**Protein content of whole day-5 adult Caenorhabditis elegans of the smg-1 control strain PD8120 [1-237 of 1423]**

Whole adult hermaphrodite worms of the PD8120 strain were collected on day 5 of adulthood and analysed by label-free shotgun proteomics. This strain carries a temperature-sensitive smg-1 mutation that impairs nonsense-mediated mRNA decay at 25°C. It is the genetic background and control for transgenic lines expressing human β2-microglobulin. Worms were raised at 25°C in liquid culture fed with E. coli.

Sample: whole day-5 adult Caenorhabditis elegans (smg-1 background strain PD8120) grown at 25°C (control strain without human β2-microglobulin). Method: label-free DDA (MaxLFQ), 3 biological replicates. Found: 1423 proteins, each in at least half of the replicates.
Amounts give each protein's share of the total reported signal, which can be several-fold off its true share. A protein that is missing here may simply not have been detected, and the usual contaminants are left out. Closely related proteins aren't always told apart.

{"gene": "eef-1A.1", "protein": "Elongation factor 1-alpha", "abundance (%)": 2.9, "seen in": "3/3"}
{"gene": "act-3/act-1", "protein": "Actin-3", "abundance (%)": 2.6, "seen in": "3/3"}
{"gene": "acs-11", "protein": "Fatty Acid CoA Synthetase family", "abundance (%)": 1.5, "seen in": "3/3"}
{"gene": "cyn-7", "protein": "Peptidyl-prolyl cis-trans isomerase 7", "abundance (%)": 1.5, "seen in": "3/3"}
{"gene": "vit-2", "protein": "Vitellogenin-2", "abundance (%)": 1.2, "seen in": "3/3"}
{"gene": "vit-6", "protein": "Vitellogenin-6", "abundance (%)": 1, "seen in": "3/3"}
{"gene": "ndk-1", "protein": "Nucleoside diphosphate kinase", "abundance (%)": 0.87, "seen in": "3/3"}
{"gene": "rpl-4", "protein": "Large ribosomal subunit protein uL4", "abundance (%)": 0.84, "seen in": "3/3"}
{"gene": "ahcy-1", "protein": "Adenosylhomocysteinase", "abundance (%)": 0.8, "seen in": "3/3"}
{"gene": "vit-5", "protein": "Vitellogenin-5", "abundance (%)": 0.8, "seen in": "3/3"}
{"gene": "mlc-1", "protein": "Myosin regulatory light chain 1", "abundance (%)": 0.79, "seen in": "3/3"}
{"gene": "his-11/his-4/his-48/…", "protein": "Histone H2B 1", "abundance (%)": 0.72, "seen in": "3/3"}
{"gene": "rpl-12", "protein": "Large ribosomal subunit protein uL11", "abundance (%)": 0.66, "seen in": "3/3"}
{"gene": "tba-2", "protein": "Tubulin alpha-2 chain", "abundance (%)": 0.66, "seen in": "3/3"}
{"gene": "rps-5", "protein": "Small ribosomal subunit protein uS7", "abundance (%)": 0.63, "seen in": "3/3"}
{"gene": "sip-1", "protein": "Stress-induced protein 1", "abundance (%)": 0.63, "seen in": "3/3"}
{"gene": "rpl-18", "protein": "Large ribosomal subunit protein eL18", "abundance (%)": 0.62, "seen in": "3/3"}
{"gene": "tbb-2", "protein": "Tubulin beta-2 chain", "abundance (%)": 0.61, "seen in": "3/3"}
{"gene": "adh-1", "protein": "Alcohol dehydrogenase 1", "abundance (%)": 0.58, "seen in": "3/3"}
{"gene": "rps-27", "protein": "Small ribosomal subunit protein eS27", "abundance (%)": 0.56, "seen in": "3/3"}
{"gene": "hsp-1", "protein": "Heat shock protein hsp-1", "abundance (%)": 0.54, "seen in": "3/3"}
{"gene": "unc-54", "protein": "Myosin-4", "abundance (%)": 0.51, "seen in": "3/3"}
{"gene": "icl-1", "protein": "Bifunctional glyoxylate cycle protein", "abundance (%)": 0.5, "seen in": "3/3"}
{"gene": "eef-2", "protein": "Elongation factor 2", "abundance (%)": 0.5, "seen in": "3/3"}
{"gene": "enol-1", "protein": "Enolase", "abundance (%)": 0.5, "seen in": "3/3"}
{"gene": "aldo-2", "protein": "Fructose-bisphosphate aldolase 2", "abundance (%)": 0.49, "seen in": "3/3"}
{"gene": "mdh-2", "protein": "Malate dehydrogenase, mitochondrial", "abundance (%)": 0.49, "seen in": "3/3"}
{"gene": "F46H5.3", "protein": "Probable arginine kinase F46H5.3", "abundance (%)": 0.49, "seen in": "3/3"}
{"gene": "rps-28", "protein": "Small ribosomal subunit protein eS28", "abundance (%)": 0.49, "seen in": "3/3"}
{"gene": "atp-2", "protein": "ATP synthase subunit beta, mitochondrial", "abundance (%)": 0.46, "seen in": "3/3"}
{"gene": "rpl-8", "protein": "Large ribosomal subunit protein uL2", "abundance (%)": 0.46, "seen in": "3/3"}
{"gene": "rps-4", "protein": "Small ribosomal subunit protein eS4", "abundance (%)": 0.44, "seen in": "3/3"}
{"gene": "prdx-2", "protein": "Peroxiredoxin prdx-2", "abundance (%)": 0.43, "seen in": "3/3"}
{"gene": "rpl-3", "protein": "Large ribosomal subunit protein uL3", "abundance (%)": 0.43, "seen in": "3/3"}
{"gene": "rps-8", "protein": "Small ribosomal subunit protein eS8", "abundance (%)": 0.42, "seen in": "3/3"}
{"gene": "ubq-2/ubq-1", "protein": "Ubiquitin-ribosomal protein eL40 fusion protein", "abundance (%)": 0.42, "seen in": "3/3"}
{"gene": "rpl-27a", "protein": "Large ribosomal subunit protein uL15", "abundance (%)": 0.41, "seen in": "3/3"}
{"gene": "rpl-24", "protein": "Large ribosomal subunit protein eL24", "abundance (%)": 0.4, "seen in": "3/3"}
{"gene": "ant-1.1", "protein": "ADP/ATP translocase", "abundance (%)": 0.4, "seen in": "3/3"}
{"gene": "d1054.10", "protein": "DUF1525 domain-containing protein", "abundance (%)": 0.39, "seen in": "3/3"}
{"gene": "rpl-19", "protein": "Large ribosomal subunit protein eL19", "abundance (%)": 0.39, "seen in": "3/3"}
{"gene": "rpl-10a", "protein": "Large ribosomal subunit protein uL1", "abundance (%)": 0.38, "seen in": "3/3"}
{"gene": "rpl-18A", "protein": "Large ribosomal subunit protein eL20", "abundance (%)": 0.38, "seen in": "3/3"}
{"gene": "atp-1", "protein": "ATP synthase subunit alpha, mitochondrial", "abundance (%)": 0.38, "seen in": "3/3"}
{"gene": "rpl-5", "protein": "Large ribosomal subunit protein uL18", "abundance (%)": 0.37, "seen in": "3/3"}
{"gene": "unc-15", "protein": "Paramyosin", "abundance (%)": 0.37, "seen in": "3/3"}
{"gene": "pck-2", "protein": "Phosphoenolpyruvate carboxykinase [GTP]", "abundance (%)": 0.37, "seen in": "3/3"}
{"gene": "cpn-3", "protein": "Calponin-homology (CH) domain-containing protein", "abundance (%)": 0.36, "seen in": "3/3"}
{"gene": "rps-12", "protein": "Small ribosomal subunit protein eS12", "abundance (%)": 0.36, "seen in": "3/3"}
{"gene": "rplp-0", "protein": "Large ribosomal subunit protein uL10", "abundance (%)": 0.36, "seen in": "3/3"}
{"gene": "gmpr-1", "protein": "GMP reductase", "abundance (%)": 0.35, "seen in": "3/3"}
{"gene": "cts-1", "protein": "Probable citrate synthase, mitochondrial", "abundance (%)": 0.35, "seen in": "3/3"}
{"gene": "pfn-1", "protein": "Profilin-1", "abundance (%)": 0.34, "seen in": "3/3"}
{"gene": "tct-1", "protein": "Translationally-controlled tumor protein homolog", "abundance (%)": 0.34, "seen in": "3/3"}
{"gene": "rpl-6", "protein": "Large ribosomal subunit protein eL6", "abundance (%)": 0.33, "seen in": "3/3"}
{"gene": "rpl-10L", "protein": "Large ribosomal subunit protein uL16", "abundance (%)": 0.33, "seen in": "3/3"}
{"gene": "rpl-28", "protein": "Large ribosomal subunit protein eL28", "abundance (%)": 0.33, "seen in": "3/3"}
{"gene": "rps-0", "protein": "Small ribosomal subunit protein uS2", "abundance (%)": 0.33, "seen in": "3/3"}
{"gene": "F37C4.5", "protein": "Protein F37C4.5", "abundance (%)": 0.33, "seen in": "3/3"}
{"gene": "vha-12", "protein": "V-type proton ATPase subunit B 1", "abundance (%)": 0.32, "seen in": "3/3"}
{"gene": "his-1", "protein": "Histone H4", "abundance (%)": 0.32, "seen in": "3/3"}
{"gene": "mdh-1", "protein": "Malate dehydrogenase, cytoplasmic", "abundance (%)": 0.31, "seen in": "3/3"}
{"gene": "lev-11", "protein": "Tropomyosin isoforms a/b/d/f", "abundance (%)": 0.31, "seen in": "3/3"}
{"gene": "rps-3A", "protein": "Small ribosomal subunit protein eS1", "abundance (%)": 0.31, "seen in": "3/3"}
{"gene": "rps-9", "protein": "Small ribosomal subunit protein uS4", "abundance (%)": 0.3, "seen in": "3/3"}
{"gene": "vha-8", "protein": "V-type proton ATPase subunit E", "abundance (%)": 0.3, "seen in": "3/3"}
{"gene": "srlf-1", "protein": "SXP/RAL-2 family protein Ani s 5-like cation-binding domain-containing protein", "abundance (%)": 0.29, "seen in": "3/3"}
{"gene": "rps-17", "protein": "Small ribosomal subunit protein eS17", "abundance (%)": 0.29, "seen in": "3/3"}
{"gene": "rpl-22", "protein": "Large ribosomal subunit protein eL22", "abundance (%)": 0.29, "seen in": "3/3"}
{"gene": "rpl-11.1", "protein": "Large ribosomal subunit protein uL5A", "abundance (%)": 0.29, "seen in": "3/3"}
{"gene": "nol-58", "protein": "Nop domain-containing protein", "abundance (%)": 0.29, "seen in": "3/3"}
{"gene": "ttr-15", "protein": "Transthyretin-like protein 15", "abundance (%)": 0.29, "seen in": "3/3"}
{"gene": "rpl-26", "protein": "Large ribosomal subunit protein uL24", "abundance (%)": 0.28, "seen in": "3/3"}
{"gene": "his-3", "protein": "Histone H2A", "abundance (%)": 0.28, "seen in": "3/3"}
{"gene": "rps-24", "protein": "Small ribosomal subunit protein eS24", "abundance (%)": 0.28, "seen in": "3/3"}
{"gene": "acer-1", "protein": "Acetyl-CoA hydrolase", "abundance (%)": 0.28, "seen in": "3/3"}
{"gene": "copd-1", "protein": "Probable coatomer subunit delta", "abundance (%)": 0.27, "seen in": "3/3"}
{"gene": "vps-13a", "protein": "Vacuolar protein sorting-associated protein 13", "abundance (%)": 0.27, "seen in": "3/3"}
{"gene": "hsp-60", "protein": "Chaperonin homolog Hsp-60, mitochondrial", "abundance (%)": 0.27, "seen in": "3/3"}
{"gene": "lec-6", "protein": "Galectin", "abundance (%)": 0.27, "seen in": "3/3"}
{"gene": "lec-1", "protein": "32 kDa beta-galactoside-binding lectin", "abundance (%)": 0.26, "seen in": "3/3"}
{"gene": "rpl-13", "protein": "Large ribosomal subunit protein eL13", "abundance (%)": 0.26, "seen in": "3/3"}
{"gene": "gpd-3", "protein": "Glyceraldehyde-3-phosphate dehydrogenase 3", "abundance (%)": 0.25, "seen in": "3/3"}
{"gene": "CELE_W10C8.5", "protein": "arginine kinase", "abundance (%)": 0.25, "seen in": "3/3"}
{"gene": "far-1", "protein": "Fatty-acid and retinol-binding protein 1", "abundance (%)": 0.25, "seen in": "3/3"}
{"gene": "hsp-90", "protein": "Heat shock protein 90", "abundance (%)": 0.25, "seen in": "3/3"}
{"gene": "lec-2", "protein": "32 kDa GBP", "abundance (%)": 0.25, "seen in": "3/3"}
{"gene": "nex-1", "protein": "Annexin", "abundance (%)": 0.25, "seen in": "3/3"}
{"gene": "rps-3", "protein": "Small ribosomal subunit protein uS3", "abundance (%)": 0.25, "seen in": "3/3"}
{"gene": "rps-7", "protein": "Small ribosomal subunit protein eS7", "abundance (%)": 0.24, "seen in": "3/3"}
{"gene": "rpl-23", "protein": "Large ribosomal subunit protein uL14", "abundance (%)": 0.24, "seen in": "3/3"}
{"gene": "rps-20", "protein": "Small ribosomal subunit protein uS10", "abundance (%)": 0.24, "seen in": "3/3"}
{"gene": "rpl-36", "protein": "Large ribosomal subunit protein eL36", "abundance (%)": 0.24, "seen in": "3/3"}
{"gene": "act-5", "protein": "Actin", "abundance (%)": 0.24, "seen in": "3/3"}
{"gene": "rpl-21", "protein": "Large ribosomal subunit protein eL21", "abundance (%)": 0.24, "seen in": "3/3"}
{"gene": "par-5", "protein": "14-3-3-like protein 1", "abundance (%)": 0.24, "seen in": "3/3"}
{"gene": "gdh-1", "protein": "Glutamate dehydrogenase", "abundance (%)": 0.24, "seen in": "3/3"}
{"gene": "perm-2", "protein": "Secreted protein", "abundance (%)": 0.24, "seen in": "3/3"}
{"gene": "dim-1", "protein": "Disorganized muscle protein 1", "abundance (%)": 0.23, "seen in": "3/3"}
{"gene": "rps-16", "protein": "Small ribosomal subunit protein uS9", "abundance (%)": 0.23, "seen in": "3/3"}
{"gene": "cpi-1", "protein": "Cystatin cpi-1", "abundance (%)": 0.23, "seen in": "3/3"}
{"gene": "iff-1", "protein": "Eukaryotic translation initiation factor 5A-1", "abundance (%)": 0.23, "seen in": "3/3"}
{"gene": "mca-3", "protein": "Calcium-transporting ATPase", "abundance (%)": 0.23, "seen in": "3/3"}
{"gene": "vdac-1", "protein": "Probable voltage-dependent anion-selective channel", "abundance (%)": 0.22, "seen in": "3/3"}
{"gene": "pfn-2", "protein": "Profilin-2", "abundance (%)": 0.22, "seen in": "3/3"}
{"gene": "pck-1", "protein": "Phosphoenolpyruvate carboxykinase [GTP]", "abundance (%)": 0.22, "seen in": "3/3"}
{"gene": "got-2.2", "protein": "Aspartate aminotransferase", "abundance (%)": 0.22, "seen in": "3/3"}
{"gene": "rbm-3.2", "protein": "RRM domain-containing protein", "abundance (%)": 0.22, "seen in": "3/3"}
{"gene": "rps-13", "protein": "Small ribosomal subunit protein uS15", "abundance (%)": 0.22, "seen in": "3/3"}
{"gene": "pdi-3", "protein": "Protein disulfide-isomerase", "abundance (%)": 0.21, "seen in": "3/3"}
{"gene": "rplp-1", "protein": "Large ribosomal subunit protein P1", "abundance (%)": 0.21, "seen in": "3/3"}
{"gene": "alh-1", "protein": "Aldehyde dehydrogenase domain-containing protein", "abundance (%)": 0.21, "seen in": "3/3"}
{"gene": "inf-1", "protein": "Eukaryotic initiation factor 4A", "abundance (%)": 0.21, "seen in": "3/3"}
{"gene": "ttr-16", "protein": "Transthyretin-like protein 16", "abundance (%)": 0.21, "seen in": "3/3"}
{"gene": "pdi-2", "protein": "Protein disulfide-isomerase 2", "abundance (%)": 0.21, "seen in": "3/3"}
{"gene": "rps-26", "protein": "Small ribosomal subunit protein eS26", "abundance (%)": 0.2, "seen in": "3/3"}
{"gene": "dlat-1", "protein": "Dihydrolipoyllysine-residue acetyltransferase component of pyruvate dehydrogenase complex, mitochondrial", "abundance (%)": 0.2, "seen in": "3/3"}
{"gene": "rpl-7A", "protein": "Large ribosomal subunit protein eL8", "abundance (%)": 0.19, "seen in": "3/3"}
{"gene": "rps-6", "protein": "Small ribosomal subunit protein eS6", "abundance (%)": 0.19, "seen in": "3/3"}
{"gene": "cyn-3", "protein": "Peptidyl-prolyl cis-trans isomerase 3", "abundance (%)": 0.19, "seen in": "3/3"}
{"gene": "sod-1", "protein": "Superoxide dismutase [Cu-Zn]", "abundance (%)": 0.19, "seen in": "2/3"}
{"gene": "anc-1", "protein": "Nuclear anchorage protein 1", "abundance (%)": 0.19, "seen in": "3/3"}
{"gene": "ctps-1", "protein": "CTP synthase", "abundance (%)": 0.19, "seen in": "3/3"}
{"gene": "CELE_Y69A2AR.18", "protein": "F-ATPase gamma subunit", "abundance (%)": 0.18, "seen in": "3/3"}
{"gene": "hsp-6", "protein": "Heat shock protein hsp-6", "abundance (%)": 0.18, "seen in": "3/3"}
{"gene": "rpl-34", "protein": "Large ribosomal subunit protein eL34", "abundance (%)": 0.18, "seen in": "3/3"}
{"gene": "aco-2", "protein": "Probable aconitate hydratase, mitochondrial", "abundance (%)": 0.18, "seen in": "3/3"}
{"gene": "tkt-1", "protein": "transketolase", "abundance (%)": 0.18, "seen in": "3/3"}
{"gene": "mec-12", "protein": "Tubulin alpha-3 chain", "abundance (%)": 0.18, "seen in": "3/3"}
{"gene": "CELE_ZC373.2", "protein": "Secreted protein", "abundance (%)": 0.18, "seen in": "3/3"}
{"gene": "crt-1", "protein": "Calreticulin", "abundance (%)": 0.18, "seen in": "3/3"}
{"gene": "acbp-1", "protein": "Acyl-CoA-binding protein homolog 1", "abundance (%)": 0.18, "seen in": "3/3"}
{"gene": "rpl-17", "protein": "Large ribosomal subunit protein uL22", "abundance (%)": 0.18, "seen in": "3/3"}
{"gene": "icd-2", "protein": "Nascent polypeptide-associated complex subunit alpha", "abundance (%)": 0.18, "seen in": "3/3"}
{"gene": "eef-1B.2", "protein": "Probable elongation factor 1-beta/1-delta 2", "abundance (%)": 0.17, "seen in": "3/3"}
{"gene": "his-74", "protein": "Histone H3.3-like type 2", "abundance (%)": 0.17, "seen in": "2/3"}
{"gene": "ZK632.9", "protein": "Uncharacterized protein ZK632.9", "abundance (%)": 0.17, "seen in": "3/3"}
{"gene": "lbp-1", "protein": "Fatty acid-binding protein homolog 1", "abundance (%)": 0.17, "seen in": "3/3"}
{"gene": "pccb-1", "protein": "Propionyl-CoA carboxylase beta chain, mitochondrial", "abundance (%)": 0.17, "seen in": "3/3"}
{"gene": "rpl-9", "protein": "Large ribosomal subunit protein uL6", "abundance (%)": 0.17, "seen in": "3/3"}
{"gene": "pgl-1", "protein": "Guanyl-specific ribonuclease pgl-1", "abundance (%)": 0.17, "seen in": "3/3"}
{"gene": "ucr-1", "protein": "Cytochrome b-c1 complex subunit 1, mitochondrial", "abundance (%)": 0.17, "seen in": "3/3"}
{"gene": "acdh-10", "protein": "Probable medium-chain specific acyl-CoA dehydrogenase 10, mitochondrial", "abundance (%)": 0.17, "seen in": "3/3"}
{"gene": "pyp-1", "protein": "Inorganic pyrophosphatase 1", "abundance (%)": 0.17, "seen in": "3/3"}
{"gene": "cey-2", "protein": "CSD domain-containing protein", "abundance (%)": 0.17, "seen in": "3/3"}
{"gene": "rps-18", "protein": "Small ribosomal subunit protein uS13", "abundance (%)": 0.16, "seen in": "3/3"}
{"gene": "hsp-3", "protein": "Heat shock 70 kDa protein C", "abundance (%)": 0.16, "seen in": "3/3"}
{"gene": "pas-4", "protein": "Proteasome subunit alpha type-7", "abundance (%)": 0.16, "seen in": "3/3"}
{"gene": "rack-1", "protein": "Small ribosomal subunit protein RACK1", "abundance (%)": 0.16, "seen in": "3/3"}
{"gene": "ifb-1", "protein": "Intermediate filament protein ifb-1", "abundance (%)": 0.16, "seen in": "3/3"}
{"gene": "rps-14", "protein": "Small ribosomal subunit protein uS11", "abundance (%)": 0.16, "seen in": "3/3"}
{"gene": "vit-1", "protein": "Vitellogenin-1", "abundance (%)": 0.16, "seen in": "3/3"}
{"gene": "pdhb-1", "protein": "Pyruvate dehydrogenase E1 component subunit beta, mitochondrial", "abundance (%)": 0.16, "seen in": "3/3"}
{"gene": "alh-8", "protein": "Probable methylmalonate-semialdehyde/malonate-semialdehyde dehydrogenase [acylating], mitochondrial", "abundance (%)": 0.16, "seen in": "3/3"}
{"gene": "adk-1", "protein": "Adenosine kinase", "abundance (%)": 0.16, "seen in": "3/3"}
{"gene": "CELE_Y22D7AL.10", "protein": "10 kDa heat shock protein, mitochondrial", "abundance (%)": 0.16, "seen in": "3/3"}
{"gene": "rps-15", "protein": "Small ribosomal subunit protein uS19", "abundance (%)": 0.16, "seen in": "3/3"}
{"gene": "fkb-2", "protein": "Peptidyl-prolyl cis-trans isomerase", "abundance (%)": 0.16, "seen in": "3/3"}
{"gene": "pcca-1", "protein": "Propionyl-CoA carboxylase alpha chain, mitochondrial", "abundance (%)": 0.16, "seen in": "3/3"}
{"gene": "rpl-15", "protein": "Large ribosomal subunit protein eL15", "abundance (%)": 0.16, "seen in": "3/3"}
{"gene": "ule-4", "protein": "UPF0375 protein ule-4", "abundance (%)": 0.15, "seen in": "3/3"}
{"gene": "rps-19", "protein": "Small ribosomal subunit protein eS19", "abundance (%)": 0.15, "seen in": "3/3"}
{"gene": "ttr-51", "protein": "Transthyretin-like family protein", "abundance (%)": 0.15, "seen in": "3/3"}
{"gene": "aldo-1", "protein": "Fructose-bisphosphate aldolase 1", "abundance (%)": 0.15, "seen in": "3/3"}
{"gene": "asp-1", "protein": "Aspartic protease 1", "abundance (%)": 0.15, "seen in": "3/3"}
{"gene": "cpl-1", "protein": "Cathepsin L-like", "abundance (%)": 0.15, "seen in": "3/3"}
{"gene": "nap-1", "protein": "Nucleosome assembly protein 1-like 1", "abundance (%)": 0.15, "seen in": "3/3"}
{"gene": "rps-11", "protein": "Small ribosomal subunit protein uS17", "abundance (%)": 0.15, "seen in": "3/3"}
{"gene": "CELE_W08E12.7", "protein": "Peptidase M24 domain-containing protein", "abundance (%)": 0.15, "seen in": "3/3"}
{"gene": "cct-3", "protein": "T-complex protein 1 subunit gamma", "abundance (%)": 0.15, "seen in": "3/3"}
{"gene": "CELE_R53.5", "protein": "Peroxiredoxin-like 2A", "abundance (%)": 0.14, "seen in": "3/3"}
{"gene": "gst-1", "protein": "Glutathione S-transferase P", "abundance (%)": 0.14, "seen in": "3/3"}
{"gene": "rpl-30", "protein": "Large ribosomal subunit protein eL30", "abundance (%)": 0.14, "seen in": "3/3"}
{"gene": "rpl-23A.2", "protein": "Large ribosomal subunit protein uL23B", "abundance (%)": 0.14, "seen in": "3/3"}
{"gene": "rps-15a", "protein": "Ribosomal Protein, Small subunit", "abundance (%)": 0.14, "seen in": "3/3"}
{"gene": "prdx-3", "protein": "Probable peroxiredoxin prdx-3", "abundance (%)": 0.14, "seen in": "3/3"}
{"gene": "rpl-13A", "protein": "Large ribosomal subunit protein uL13", "abundance (%)": 0.14, "seen in": "3/3"}
{"gene": "lea-1", "protein": "Plant Late Embryo Abundant (LEA) related", "abundance (%)": 0.14, "seen in": "3/3"}
{"gene": "rml-1", "protein": "UTP--glucose-1-phosphate uridylyltransferase", "abundance (%)": 0.14, "seen in": "3/3"}
{"gene": "rpl-14", "protein": "Large ribosomal subunit protein eL14", "abundance (%)": 0.14, "seen in": "3/3"}
{"gene": "ncs-2", "protein": "Neuronal calcium sensor 2", "abundance (%)": 0.13, "seen in": "3/3"}
{"gene": "cyc-2.1", "protein": "Cytochrome c 2.1", "abundance (%)": 0.13, "seen in": "3/3"}
{"gene": "gfat-1", "protein": "glutamine--fructose-6-phosphate transaminase (isomerizing)", "abundance (%)": 0.13, "seen in": "3/3"}
{"gene": "rps-23", "protein": "Small ribosomal subunit protein uS12", "abundance (%)": 0.13, "seen in": "3/3"}
{"gene": "his-2/his-71", "protein": "Histone H3", "abundance (%)": 0.13, "seen in": "3/3"}
{"gene": "sca-1", "protein": "Calcium-transporting ATPase", "abundance (%)": 0.13, "seen in": "3/3"}
{"gene": "vgln-1", "protein": "K Homology domain-containing protein", "abundance (%)": 0.13, "seen in": "3/3"}
{"gene": "clik-1", "protein": "Calponin-like protein OV9M", "abundance (%)": 0.13, "seen in": "3/3"}
{"gene": "vit-3", "protein": "Vitellogenin-3", "abundance (%)": 0.13, "seen in": "3/3"}
{"gene": "C34F6.9", "protein": "USP domain-containing protein", "abundance (%)": 0.13, "seen in": "3/3"}
{"gene": "npp-9", "protein": "Nuclear Pore complex Protein", "abundance (%)": 0.12, "seen in": "3/3"}
{"gene": "got-1.2", "protein": "Aspartate aminotransferase, cytoplasmic", "abundance (%)": 0.12, "seen in": "3/3"}
{"gene": "ech-1.2", "protein": "Trifunctional enzyme subunit alpha, mitochondrial", "abundance (%)": 0.12, "seen in": "3/3"}
{"gene": "pdi-1", "protein": "Protein disulfide-isomerase 1", "abundance (%)": 0.12, "seen in": "3/3"}
{"gene": "ftt-2", "protein": "14-3-3-like protein 2", "abundance (%)": 0.12, "seen in": "3/3"}
{"gene": "hsp-16.48", "protein": "Heat shock protein Hsp-16.48/Hsp-16.49", "abundance (%)": 0.12, "seen in": "3/3"}
{"gene": "eef-1B.1", "protein": "Probable elongation factor 1-beta/1-delta 1", "abundance (%)": 0.12, "seen in": "3/3"}
{"gene": "cyn-5", "protein": "Peptidyl-prolyl cis-trans isomerase 5", "abundance (%)": 0.12, "seen in": "3/3"}
{"gene": "tpi-1", "protein": "Triosephosphate isomerase", "abundance (%)": 0.12, "seen in": "3/3"}
{"gene": "atp-3", "protein": "Oligomycin sensitivity conferral protein", "abundance (%)": 0.12, "seen in": "3/3"}
{"gene": "CELE_E04F6.9", "protein": "Periplasmic protein", "abundance (%)": 0.12, "seen in": "3/3"}
{"gene": "CELE_R04F11.2", "protein": "ATP synthase F(0) complex subunit e, mitochondrial", "abundance (%)": 0.12, "seen in": "3/3"}
{"gene": "C35B1.5", "protein": "Thioredoxin domain-containing protein", "abundance (%)": 0.12, "seen in": "3/3"}
{"gene": "ule-3", "protein": "Uterine Lumin Expressed/locailized", "abundance (%)": 0.12, "seen in": "3/3"}
{"gene": "lbp-2", "protein": "Fatty acid-binding protein homolog 2", "abundance (%)": 0.12, "seen in": "3/3"}
{"gene": "hgo-1", "protein": "Homogentisate 1,2-dioxygenase", "abundance (%)": 0.11, "seen in": "3/3"}
{"gene": "cdc-48.1", "protein": "Transitional endoplasmic reticulum ATPase homolog 1", "abundance (%)": 0.11, "seen in": "3/3"}
{"gene": "unc-87", "protein": "Protein unc-87", "abundance (%)": 0.11, "seen in": "3/3"}
{"gene": "F27D4.1", "protein": "Probable electron transfer flavoprotein subunit alpha, mitochondrial", "abundance (%)": 0.11, "seen in": "3/3"}
{"gene": "aass-1", "protein": "Saccharopine dehydrogenase", "abundance (%)": 0.11, "seen in": "3/3"}
{"gene": "cct-7", "protein": "T-complex protein 1 subunit eta", "abundance (%)": 0.11, "seen in": "3/3"}
{"gene": "dld-1", "protein": "Dihydrolipoyl dehydrogenase, mitochondrial", "abundance (%)": 0.11, "seen in": "3/3"}
{"gene": "hsp-110", "protein": "Heat shock protein 110", "abundance (%)": 0.11, "seen in": "3/3"}
{"gene": "far-2", "protein": "Fatty-acid and retinol-binding protein 2", "abundance (%)": 0.11, "seen in": "3/3"}
{"gene": "pab-1", "protein": "Polyadenylate-binding protein", "abundance (%)": 0.11, "seen in": "3/3"}
{"gene": "mup-2", "protein": "Troponin T", "abundance (%)": 0.11, "seen in": "3/3"}
{"gene": "rps-25", "protein": "Small ribosomal subunit protein eS25", "abundance (%)": 0.11, "seen in": "3/3"}
{"gene": "icd-1", "protein": "Transcription factor BTF3 homolog", "abundance (%)": 0.11, "seen in": "3/3"}
{"gene": "uba-5", "protein": "Ubiquitin-like modifier-activating enzyme 5", "abundance (%)": 0.11, "seen in": "3/3"}
{"gene": "rps-29", "protein": "Small ribosomal subunit protein uS14", "abundance (%)": 0.11, "seen in": "3/3"}
{"gene": "vha-13", "protein": "V-type proton ATPase catalytic subunit A", "abundance (%)": 0.1, "seen in": "3/3"}
{"gene": "CELE_T02G5.7", "protein": "Acetyl-CoA C-acetyltransferase", "abundance (%)": 0.1, "seen in": "3/3"}
{"gene": "car-1", "protein": "Protein LSM14 homolog car-1", "abundance (%)": 0.1, "seen in": "3/3"}
{"gene": "CELE_F36A2.7", "protein": "Cytochrome c oxidase subunit 4", "abundance (%)": 0.1, "seen in": "3/3"}
{"gene": "ran-1", "protein": "GTP-binding nuclear protein ran-1", "abundance (%)": 0.1, "seen in": "3/3"}
{"gene": "vha-10", "protein": "Probable V-type proton ATPase subunit G", "abundance (%)": 0.1, "seen in": "3/3"}
{"gene": "cgh-1", "protein": "ATP-dependent RNA helicase cgh-1", "abundance (%)": 0.1, "seen in": "3/3"}
{"gene": "ttr-45", "protein": "Transthyretin-like family protein", "abundance (%)": 0.1, "seen in": "3/3"}
{"gene": "hphd-1", "protein": "Hydroxyacid-oxoacid transhydrogenase, mitochondrial", "abundance (%)": 0.1, "seen in": "3/3"}
{"gene": "aco-1", "protein": "Cytoplasmic aconitate hydratase", "abundance (%)": 0.1, "seen in": "3/3"}
{"gene": "rps-10", "protein": "Plectin/eS10 N-terminal domain-containing protein", "abundance (%)": 0.098, "seen in": "3/3"}
{"gene": "cct-8", "protein": "T-complex protein 1 subunit theta", "abundance (%)": 0.098, "seen in": "3/3"}
{"gene": "mccc-2", "protein": "Probable methylcrotonoyl-CoA carboxylase beta chain, mitochondrial", "abundance (%)": 0.098, "seen in": "3/3"}
{"gene": "pgk-1", "protein": "Probable phosphoglycerate kinase", "abundance (%)": 0.096, "seen in": "3/3"}
{"gene": "chc-1", "protein": "Probable clathrin heavy chain 1", "abundance (%)": 0.096, "seen in": "3/3"}
{"gene": "lbp-6", "protein": "Fatty acid-binding protein homolog 6", "abundance (%)": 0.094, "seen in": "3/3"}
{"gene": "mlc-3", "protein": "Myosin, essential light chain", "abundance (%)": 0.093, "seen in": "3/3"}

Translation elongation factor 1-alpha, actin, ribosomal proteins and body-wall muscle proteins such as myosin heavy chain unc-54 and paramyosin unc-15 rank near the top. Vitellogenins vit-2, vit-5 and vit-6 are also prominent; these yolk proteins are made in the intestine of adult hermaphrodites and supplied to oocytes. Because the sample is the whole animal, the list mixes muscle, gut, germline and cuticle-associated proteins. Values are each protein's share of the total measured protein signal, not absolute amounts.